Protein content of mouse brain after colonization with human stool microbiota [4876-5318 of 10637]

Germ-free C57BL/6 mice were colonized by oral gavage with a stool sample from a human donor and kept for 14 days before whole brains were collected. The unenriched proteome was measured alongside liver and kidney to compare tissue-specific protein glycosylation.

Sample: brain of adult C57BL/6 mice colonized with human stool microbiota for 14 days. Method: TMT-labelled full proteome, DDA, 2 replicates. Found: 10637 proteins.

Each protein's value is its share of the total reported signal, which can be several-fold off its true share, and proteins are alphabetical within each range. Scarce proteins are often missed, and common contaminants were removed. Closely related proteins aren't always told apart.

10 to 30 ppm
* Aatk – Serine/threonine-protein kinase LMTK1
* Abcg1 – ATP-binding cassette sub-family G member 1
* Abhd4 – (Lyso)-N-acylphosphatidylethanolamine lipase
* Acnat1 – Acyl-coenzyme A amino acid N-acyltransferase 1
* Acot2 – Acyl-coenzyme A thioesterase 2, mitochondrial
* Actg1 – Actin, cytoplasmic 2
* Ada – Adenosine deaminase
* Adgrf5 – Adhesion G protein-coupled receptor F5
* Adgrg1 – Adhesion G-protein coupled receptor G1
* Adpgk – ADP-dependent glucokinase
* Afap1l2 – Actin filament-associated protein 1-like 2
* Ahdc1 – Transcription factor Gibbin
* Aifm2 – Ferroptosis suppressor protein 1
* Akap8l – A-kinase anchor protein 8-like
* Akt1s1 – Proline-rich AKT1 substrate 1
* Alg5 – Dolichyl-phosphate beta-glucosyltransferase
* Alg9 – Alpha-1,2-mannosyltransferase ALG9
* Amdhd2 – N-acetylglucosamine-6-phosphate deacetylase
* Anapc2 – Anaphase-promoting complex subunit 2
* Anapc7 – Anaphase-promoting complex subunit 7
* Ankrd40 – Ankyrin repeat domain-containing protein 40
* Ano10 – Anoctamin-10
* Ap4e1 – AP-4 complex subunit epsilon-1
* Apba2 – Amyloid-beta A4 precursor protein-binding family A member 2
* Apbb1 – Amyloid beta precursor protein binding family B member 1
* Apc2 – Adenomatous polyposis coli protein 2
* Arhgap24 – Rho GTPase-activating protein 24
* Arhgap31 – Rho GTPase-activating protein 31
* Arhgap42 – Rho GTPase-activating protein 42
* Arhgef10l – Rho guanine nucleotide exchange factor 10-like protein
* Arhgef26 – Rho guanine nucleotide exchange factor (GEF) 26
* Arid2 – AT-rich interactive domain-containing protein 2
* Arih2 – E3 ubiquitin-protein ligase ARIH2
* Ark2n – Protein ARK2N
* Arl5a – ADP-ribosylation factor-like protein 5A
* Arpp21 – cAMP-regulated phosphoprotein 21
* Ascc1 – Activating signal cointegrator 1 complex subunit 1
* Atf2 – Cyclic AMP-dependent transcription factor ATF-2
* Atxn1 – Ataxin-1
* Avil – Advillin
* Babam1 – BRISC and BRCA1-A complex member 1
* Bace1 – Beta-secretase 1
* Bbs2 – BBSome complex member BBS2
* Bcar3 – Breast cancer anti-estrogen resistance protein 3 homolog
* Bche – Cholinesterase
* Becn1 – Beclin-1
* Bin2 – Bridging integrator 2
* Bloc1s2 – Biogenesis of lysosome-related organelles complex 1 subunit 2
* Bmerb1 – bMERB domain-containing protein 1
* Bri3bp – BRI3-binding protein
* Bsdc1 – BSD domain-containing protein 1
* C2cd4c – C2 calcium-dependent domain-containing protein 4C
* C8a – Complement component C8 alpha chain
* C9 – Complement component C9
* Ca7 – Carbonic anhydrase 7
* Caskin2 – Caskin-2
* Cd34 – Hematopoietic progenitor cell antigen CD34
* Cd93 – Complement component C1q receptor
* Cdc27 – Cell division cycle protein 27 homolog
* Cdc40 – Pre-mRNA-processing factor 17
* Cdc42bpg – Serine/threonine-protein kinase MRCK gamma
* Cdh5 – Cadherin-5
* Cdipt – CDP-diacylglycerol--inositol 3-phosphatidyltransferase
* Cel – Bile salt-activated lipase
* Cfap298 – Cilia- and flagella-associated protein 298
* Chn2 – Beta-chimaerin
* Cic – Protein capicua homolog
* Cirbp – Cold-inducible RNA-binding protein
* Cntfr – Ciliary neurotrophic factor receptor subunit alpha
* Cntn6 – Contactin-6
* Cntnap5a – Contactin-associated protein like 5-1
* Cog6 – Conserved oligomeric Golgi complex subunit 6
* Colec12 – Collectin-12
* Colgalt1 – Procollagen galactosyltransferase 1
* Commd1 – COMM domain-containing protein 1
* Commd7 – COMM domain-containing protein 7
* Commd9 – COMM domain-containing protein 9
* Coq10a – Coenzyme Q10A
* Cox15 – Heme A synthase COX15
* Cox19 – Cytochrome c oxidase assembly protein COX19
* Cpn2 – Carboxypeptidase N subunit 2
* Cpne2 – Copine-2
* Crlf3 – Cytokine receptor-like factor 3
* Csf1r – Macrophage colony-stimulating factor 1 receptor
* Cyp20a1 – Cytochrome P450 20A1
* Cyp2b23 – Cytochrome P450
* Dazap1 – DAZ-associated protein 1
* Dcp1a – mRNA-decapping enzyme 1A
* Dcun1d4 – DCN1-like protein 4
* Ddo – D-aspartate oxidase
* Dennd6a – Protein DENND6A
* Dera – Deoxyribose-phosphate aldolase
* Derl1 – Derlin-1
* Dffa – DNA fragmentation factor subunit alpha
* Dhcr7 – 7-dehydrocholesterol reductase
* Dicer1 – Endoribonuclease Dicer
* Diras1 – GTP-binding protein Di-Ras1
* Dmac2l – ATP synthase subunit s, mitochondrial
* Dmap1 – DNA methyltransferase 1-associated protein 1
* Dmbt1 – Scavenger receptor cysteine-rich domain-containing protein DMBT1
* Dnajc24 – DnaJ homolog subfamily C member 24
* Dnajc25 – DnaJ homolog subfamily C member 25
* Dnajc27 – DnaJ homolog subfamily C member 27
* Dnajc30 – DnaJ homolog subfamily C member 30, mitochondrial
* Dnph1 – 5-hydroxymethyl-dUMP N-hydrolase
* Dnttip2 – Deoxynucleotidyltransferase terminal-interacting protein 2
* Dpm1 – Dolichol-phosphate mannosyltransferase subunit 1
* Ebna1bp2 – Probable rRNA-processing protein EBP2
* Ecm1 – Extracellular matrix protein 1
* Ei24 – Etoposide-induced protein 2.4
* Eif4e – Eukaryotic translation initiation factor 4E
* Eif4enif1 – Eukaryotic translation initiation factor 4E transporter
* Elmod1 – ELMO domain-containing protein 1
* Elmod2 – ELMO domain-containing protein 2
* Epb41l5 – Band 4.1-like protein 5
* Epcam – Epithelial cell adhesion molecule
* Ercc4 – DNA repair endonuclease XPF
* Etnk1 – Ethanolamine kinase 1
* Etnk2 – Ethanolamine kinase 2
* Exoc3l2 – Exocyst complex component 3-like 2
* Exosc2 – Exosome complex component RRP4
* Fads2 – Acyl-CoA 6-desaturase
* Fam110b – Protein FAM110B
* Fam241b – Protein FAM241B
* Fam50a – Protein FAM50A
* Fam98a – Protein FAM98A
* Fam98c – Family with sequence similarity 98, member C
* Fat3 – Protocadherin Fat 3
* Fbll1 – RNA 2'-O-methyltransferase FBLL1
* Fbn1 – Fibrillin-1
* Fhit – Bis(5'-adenosyl)-triphosphatase
* Fhl2 – Four and a half LIM domains protein 2
* Fhod1 – FH1/FH2 domain-containing protein 1
* Fip1l1 – Pre-mRNA 3'-end-processing factor FIP1
* Fkbp9 – Peptidyl-prolyl cis-trans isomerase FKBP9
* Fmnl3 – Formin-like protein 3
* Frmpd3 – FERM and PDZ domain-containing 3
* Frmpd4 – FERM and PDZ domain-containing protein 4
* Ftsj3 – pre-rRNA 2'-O-ribose RNA methyltransferase FTSJ3
* Fxyd7 – FXYD domain-containing ion transport regulator 7
* Gabrd – Gamma-aminobutyric acid receptor subunit delta
* Gadd45gip1 – Large ribosomal subunit protein mL64
* Galnt16 – Polypeptide N-acetylgalactosaminyltransferase 16
* Galt – Galactose-1-phosphate uridylyltransferase
* Ganc – Neutral alpha-glucosidase C
* Gch1 – GTP cyclohydrolase 1
* Gck – Hexokinase-4
* Gfod1 – Glucose-fructose oxidoreductase domain-containing protein 1
* Gid8 – Glucose-induced degradation protein 8 homolog
* Gkap1 – G kinase-anchoring protein 1
* Glra1 – Glycine receptor subunit alpha-1
* Gm11992 – Uncharacterized protein C7orf57 homolog
* Gm3839 – Glyceraldehyde-3-phosphate dehydrogenase
* Gnl3l – Guanine nucleotide-binding protein-like 3-like protein
* Gosr2 – Golgi SNAP receptor complex member 2
* Gpatch8 – G patch domain-containing protein 8
* Gpr162 – Probable G-protein coupled receptor 162
* Gramd4 – GRAM domain-containing protein 4
* Grip2 – Glutamate receptor-interacting protein 2
* Grm8 – Metabotropic glutamate receptor 8
* Gsdmd – Gasdermin-D
* Gtf2b – Transcription initiation factor IIB
* Gtf2f1 – General transcription factor IIF subunit 1
* Gtf3c2 – General transcription factor 3C polypeptide 2
* Gtf3c4 – General transcription factor 3C polypeptide 4
* Gtf3c5 – General transcription factor 3C polypeptide 5
* H3f4 – Histone H3
* Hbb-b2 – Hemoglobin subunit beta-2
* Heatr3 – HEAT repeat-containing protein 3
* Hrg – Histidine-rich glycoprotein
* Hspbp1 – Hsp70-binding protein 1
* Htatip2 – Protein HTATIP2
* Iap – IgE-binding protein
* Icam1 – Intercellular adhesion molecule 1
* Ifih1 – Interferon-induced helicase C domain-containing protein 1
* Igsf9b – Protein turtle homolog B
* Impdh1 – Inosine-5'-monophosphate dehydrogenase 1
* Inpp5d – Phosphatidylinositol 3,4,5-trisphosphate 5-phosphatase 1
* Ints10 – Integrator complex subunit 10
* Ints3 – Integrator complex subunit 3
* Ints4 – Integrator complex subunit 4
* Ints9 – Integrator complex subunit 9
* Irs2 – Insulin receptor substrate 2
* Islr2 – Immunoglobulin superfamily containing leucine-rich repeat protein 2
* Isy1 – Pre-mRNA-splicing factor ISY1 homolog
* Itfg1 – T-cell immunomodulatory protein
* Itgb2 – Integrin beta-2
* Itpkb – Kinase
* Jakmip2 – Janus kinase and microtubule-interacting protein 2
* Jph1 – Junctophilin-1
* Jpt1 – Jupiter microtubule associated homolog 1
* Kank3 – KN motif and ankyrin repeat domain-containing protein 3
* Kcnab1 – Voltage-gated potassium channel subunit beta-1
* Kcnab3 – Voltage-gated potassium channel subunit beta-3
* Kcnc1 – Voltage-gated potassium channel KCNC1
* Kif16b – Kinesin-like protein KIF16B
* Kif21b – Kinesin-like protein KIF21B
* Klk14 – Kallikrein-14
* Kmt2d – Histone-lysine N-methyltransferase 2D
* Krr1 – KRR1 small subunit processome component homolog
* Lamtor1 – Ragulator complex protein LAMTOR1
* Lamtor5 – Ragulator complex protein LAMTOR5
* Las1l – Ribosomal biogenesis protein LAS1L
* Leo1 – RNA polymerase-associated protein LEO1
* Lmf1 – Lipase maturation factor 1
* Lmf2 – Lipase maturation factor 2
* Lpcat1 – Lysophosphatidylcholine acyltransferase 1
* Lrfn2 – Leucine-rich repeat and fibronectin type-III domain-containing protein 2
* Lrrtm1 – Leucine-rich repeat transmembrane neuronal protein 1
* Lss – Lanosterol synthase
* Lyplal1 – Lysophospholipase-like protein 1
* Man1a2 – Mannosyl-oligosaccharide 1,2-alpha-mannosidase IB
* Map2k5 – Dual specificity mitogen-activated protein kinase kinase 5
* Mapk8ip1 – C-Jun-amino-terminal kinase-interacting protein 1
* Mapk9 – Mitogen-activated protein kinase 9
* Mapkap1 – Target of rapamycin complex 2 subunit MAPKAP1
* Mapkapk2 – MAP kinase-activated protein kinase 2
* Mbd3 – Methyl-CpG-binding domain protein 3
* Mboat2 – Membrane-bound glycerophospholipid O-acyltransferase 2
* Mcm3ap – Germinal-center associated nuclear protein
* Mcrip1 – Mapk-regulated corepressor-interacting protein 1
* Mdga2 – MAM domain-containing glycosylphosphatidylinositol anchor protein 2
* Mdm1 – Nuclear protein MDM1
* Med1 – Mediator of RNA polymerase II transcription subunit 1
* Mepce – 7SK snRNA methylphosphate capping enzyme
* Mfsd6 – Major facilitator superfamily domain-containing protein 6
* Mief1 – Mitochondrial dynamics protein MID51
* Miga2 – Mitoguardin 2
* Mlxipl – Carbohydrate-responsive element-binding protein
* Mmrn2 – Multimerin-2
* Mob4 – MOB-like protein phocein
* Morf4l1 – Mortality factor 4-like protein 1
* Mospd2 – Motile sperm domain-containing protein 2
* Mrpl13 – Large ribosomal subunit protein uL13m
* Mrpl18 – Large ribosomal subunit protein uL18m
* Mrpl21 – Large ribosomal subunit protein bL21m
* Mrpl30 – Large ribosomal subunit protein uL30m
* Mrpl44 – Large ribosomal subunit protein mL44
* Mrpl55 – Large ribosomal subunit protein mL55
* Mrps14 – Small ribosomal subunit protein uS14m
* Msi2 – RNA-binding protein Musashi homolog 2
* Mtnd1 – NADH-ubiquinone oxidoreductase chain 1
* Mtrfr – Mitochondrial translation release factor in rescue
* Myo15a – Unconventional myosin-XV
* Naa10 – N-alpha-acetyltransferase 10
* Naa16 – N-alpha-acetyltransferase 16, NatA auxiliary subunit
* Naa30 – N-alpha-acetyltransferase 30
* Nanp – N-acylneuraminate-9-phosphatase
* Nars2 – Asparaginyl-tRNA synthetase
* Nat8f2 – N-acetyltransferase family 8 member 2
* Nat9 – Alpha/beta-tubulin-N-acetyltransferase 9
* Nfib – Nuclear factor 1 B-type
* Nhsl3 – NHS-like protein 3
* Nkiras1 – NF-kappa-B inhibitor-interacting Ras-like protein 1
* Noa1 – Nitric oxide-associated protein 1
* Nol8 – Nucleolar protein 8
* Ntmt1 – N-terminal Xaa-Pro-Lys N-methyltransferase 1
* Nvl – Nuclear valosin-containing protein-like
* Nyap2 – Neuronal tyrosine-phosphorylated phosphoinositide-3-kinase adapter 2
* Oard1 – ADP-ribose glycohydrolase OARD1
* Osbp2 – Oxysterol-binding protein 2
* Osbpl11 – Oxysterol-binding protein-related protein 11
* Osbpl3 – Oxysterol-binding protein-related protein 3
* Otud6b – Deubiquitinase OTUD6B
* Pabpn1 – Polyadenylate-binding protein 2
* Papola – Poly(A) polymerase alpha
* Parg – Poly(ADP-ribose) glycohydrolase
* Parl – Presenilin-associated rhomboid-like protein, mitochondrial
* Parn – Poly(A)-specific ribonuclease PARN
* Parp3 – Protein mono-ADP-ribosyltransferase PARP3
* Pars2 – Probable proline--tRNA ligase, mitochondrial
* Pawr – PRKC apoptosis WT1 regulator protein
* Pbxip1 – Pre-B-cell leukemia transcription factor-interacting protein 1
* Pcbd2 – Pterin-4-alpha-carbinolamine dehydratase 2
* Pcf11 – Pre-mRNA cleavage complex 2 protein Pcf11
* Pde12 – 2',5'-phosphodiesterase 12
* Pde4c – 3',5'-cyclic-AMP phosphodiesterase 4C
* Pde5a – cGMP-specific 3',5'-cyclic phosphodiesterase
* Pde8b – High affinity cAMP-specific and IBMX-insensitive 3',5'-cyclic phosphodiesterase 8B
* Pdlim7 – PDZ and LIM domain protein 7
* Pdp2 – [Pyruvate dehydrogenase [acetyl-transferring]]-phosphatase 2, mitochondrial
* Pdzd2 – PDZ domain-containing 2
* Pelo – Protein pelota homolog
* Pex11a – Peroxisomal membrane protein 11A
* Pex16 – Peroxisomal membrane protein PEX16
* Pgs1 – CDP-diacylglycerol--glycerol-3-phosphate 3-phosphatidyltransferase, mitochondrial
* Phka2 – Phosphorylase b kinase regulatory subunit alpha, liver isoform
* Phkg2 – Phosphorylase b kinase gamma catalytic chain, liver/testis isoform
* Phlpp1 – PH domain leucine-rich repeat-containing protein phosphatase 1
* Pid1 – PTB-containing, cubilin and LRP1-interacting protein
* Pih1d1 – PIH1 domain-containing protein 1
* Pin4 – Peptidyl-prolyl cis-trans isomerase NIMA-interacting 4
* Pja1 – E3 ubiquitin-protein ligase Praja-1
* Pla2g4a – Cytosolic phospholipase A2
* Plcxd3 – PI-PLC X domain-containing protein 3
* Plekhg1 – Pleckstrin homology domain-containing, family G (with RhoGef domain) member 1
* Plin2 – Perilipin-2
* Plxdc1 – Plexin domain-containing protein 1
* Pnck – Calcium/calmodulin-dependent protein kinase type 1B
* Pnkd – Probable thioesterase PNKD
* Pnkp – Bifunctional polynucleotide phosphatase/kinase
* Polr3a – DNA-directed RNA polymerase subunit
* Pphln1 – Periphilin-1
* Ppie – Peptidyl-prolyl cis-trans isomerase E
* Ppp4r1 – Serine/threonine-protein phosphatase 4 regulatory subunit 1
* Pqbp1 – Polyglutamine-binding protein 1
* Prkab1 – 5'-AMP-activated protein kinase subunit beta-1
* Prkcz – Protein kinase C zeta type
* Prpf38b – Pre-mRNA-splicing factor 38B
* Prps2 – Ribose-phosphate pyrophosphokinase 2
* Ptprt – Receptor-type tyrosine-protein phosphatase T
* Pum2 – Pumilio homolog 2
* Pyroxd2 – Pyridine nucleotide-disulfide oxidoreductase domain-containing protein 2
* Q8K039 – Uncharacterized protein KIAA1143 homolog
* Q9CYI0 – Protein Njmu-R1
* Qsox1 – Sulfhydryl oxidase 1
* Rab30 – Ras-related protein Rab-30
* Rab5if – GEL complex subunit OPTI
* Rabl3 – Rab-like protein 3
* Ralgapa2 – Ral GTPase-activating protein subunit alpha-2
* Rasip1 – Ras-interacting protein 1
* Rassf8 – Ras association domain-containing protein 8
* Rbfox3 – RNA binding protein fox-1 homolog 3
* Rbm12b1 – RNA-binding protein 12B-A
* Rbm19 – Probable RNA-binding protein 19
* Rell2 – RELT-like protein 2
* Reln – Reelin
* Rgl3 – Ral guanine nucleotide dissociation stimulator-like 3
* Rnf113a2 – Ring finger protein 113A2
* Rpf2 – Ribosome production factor 2 homolog
* Rpl22l1 – Ribosomal protein eL22-like 1
* Rprd1a – Regulation of nuclear pre-mRNA domain-containing protein 1A
* Rrs1 – Ribosome biogenesis regulatory protein homolog
* S100a10 – Protein S100-A10
* S100a16 – Protein S100-A16
* Saraf – Store-operated calcium entry-associated regulatory factor
* Scaf1 – Splicing factor, arginine/serine-rich 19
* Scamp2 – Secretory carrier-associated membrane protein 2
* Scfd2 – Sec1 family domain-containing protein 2
* Sdhaf2 – Succinate dehydrogenase assembly factor 2, mitochondrial
* Sec11a – Signal peptidase complex catalytic subunit SEC11A
* Sec14l1 – SEC14-like protein 1
* Sec16b – Protein transport protein Sec16B
* Selenom – Selenoprotein M
* Selenot – Thioredoxin reductase-like selenoprotein T
* Sema4g – Semaphorin-4G
* Serpina3n – Serine protease inhibitor A3N
* Serpina6 – Corticosteroid-binding globulin
* Serpinb8 – Serpin B8
* Setdb1 – Histone-lysine N-methyltransferase SETDB1
* Sh3rf1 – E3 ubiquitin-protein ligase SH3RF1
* Slc12a9 – Solute carrier family 12 member 9
* Slc25a19 – Mitochondrial thiamine pyrophosphate carrier
* Slc25a35 – Solute carrier family 25 member 35
* Slc25a42 – Mitochondrial coenzyme A transporter SLC25A42
* Slc26a1 – Sulfate anion transporter 1
* Slc26a6 – Solute carrier family 26 member 6
* Slc43a2 – Large neutral amino acids transporter small subunit 4
* Slc6a3 – Sodium-dependent dopamine transporter
* Slco1a6 – Solute carrier organic anion transporter family member 1A6
* Slco2b1 – Solute carrier organic anion transporter family member 2B1
* Slirp – SRA stem-loop-interacting RNA-binding protein, mitochondrial
* Slit2 – Slit homolog 2 protein
* Slitrk1 – SLIT and NTRK-like protein 1
* Smarcd2 – SWI/SNF-related matrix-associated actin-dependent regulator of chromatin subfamily D member 2
* Smim12 – Small integral membrane protein 12
* Smpd1 – Sphingomyelin phosphodiesterase
* Smpd2 – Sphingomyelin phosphodiesterase 2
* Smyd5 – Protein-lysine N-trimethyltransferase SMYD5
* Sos2 – Son of sevenless homolog 2
* Spata2l – Spermatogenesis-associated protein 2-like protein
* Sptlc1 – Serine palmitoyltransferase 1
* Sqle – Squalene monooxygenase
* Sqstm1 – Sequestosome-1
* Srbd1 – S1 RNA-binding domain-containing protein 1
* Srp9 – Signal recognition particle 9 kDa protein
* Ssr4 – Translocon-associated protein subunit delta
* Stab1 – Stabilin-1
* Stab2 – Stabilin-2
* Stard7 – StAR-related lipid transfer protein 7, mitochondrial
* Stom – Stomatin
* Stx18 – Syntaxin-18
* Surf6 – Surfeit locus protein 6
* Taf6 – Transcription initiation factor TFIID subunit 6
* Tatdn1 – Deoxyribonuclease TATDN1
* Tbc1d23 – TBC1 domain family member 23
* TCAIM – T-cell activation inhibitor, mitochondrial
* Tceal3 – Transcription elongation factor A protein-like 3
* Tesc – Calcineurin B homologous protein 3
* Tfr2 – Transferrin receptor protein 2
* Tha1 – L-threonine aldolase
* Thoc3 – THO complex subunit 3
* Thrsp – Thyroid hormone-inducible hepatic protein
* Timm21 – Mitochondrial import inner membrane translocase subunit Tim21
* Tle5 – TLE family member 5
* Tlk1 – Serine/threonine-protein kinase tousled-like 1
* Tmed5 – Transmembrane emp24 domain-containing protein 5
* Tmed9 – Transmembrane emp24 domain-containing protein 9
* Tmem11 – Transmembrane protein 11, mitochondrial
* Tmem177 – Transmembrane protein 177
* Tmem201 – Transmembrane protein 201
* Tmem205 – Transmembrane protein 205
* Tmem9b – Transmembrane protein 9B
* Tmlhe – Trimethyllysine dioxygenase, mitochondrial
* Tnfrsf21 – Tumor necrosis factor receptor superfamily member 21
* Tpbg – Trophoblast glycoprotein
* Tram1 – Translocating chain-associated membrane protein 1
* Triobp – TRIO and F-actin-binding protein
* Trir – Telomerase RNA component interacting RNase
* Trmu – Mitochondrial tRNA-specific 2-thiouridylase 1
* Tsc22d1 – TSC22 domain family protein 1
* Tspyl4 – Testis-specific Y-encoded-like protein 4
* Ttll1 – Polyglutamylase complex subunit TTLL1
* Ttyh2 – Protein tweety homolog 2
* Tyk2 – Non-receptor tyrosine-protein kinase TYK2
* Ube2h – Ubiquitin-conjugating enzyme E2 H
* Ube2j1 – Ubiquitin-conjugating enzyme E2 J1
* Ube3b – Ubiquitin-protein ligase E3B
* Ubl7 – Ubiquitin-like protein 7
* Upf3b – UPF3 regulator of nonsense transcripts homolog B (yeast)
* Vamp4 – Vesicle-associated membrane protein 4
* Vav2 – Guanine nucleotide exchange factor VAV2
* Vav3 – Guanine nucleotide exchange factor VAV3
* Vldlr – Very low-density lipoprotein receptor
* Vps25 – Vacuolar protein-sorting-associated protein 25
* Vps37b – Vacuolar protein sorting-associated protein 37B
* Vps37c – Vacuolar protein sorting-associated protein 37C
* Vrk3 – Serine/threonine-protein kinase VRK3
* Vwf – von Willebrand factor
* Wbp4 – WW domain-binding protein 4
* Wdr17 – WD repeat domain 17
* Wdr19 – WD repeat-containing protein 19
* Wdr45b – WD repeat domain phosphoinositide-interacting protein 3
* Wipi1 – WD repeat domain phosphoinositide-interacting protein 1
* Wwox – WW domain-containing oxidoreductase
* Xaf1 – XIAP-associated factor 1
* Xpo4 – Exportin-4
* Zbtb20 – Zinc finger and BTB domain-containing protein 20
* Zhx2 – Zinc fingers and homeoboxes protein 2
* Zhx3 – Zinc fingers and homeoboxes protein 3
* Znf148 – Zinc finger protein 148
* Znf385a – Zinc finger protein 385A
* Zswim8 – Zinc finger SWIM domain-containing protein 8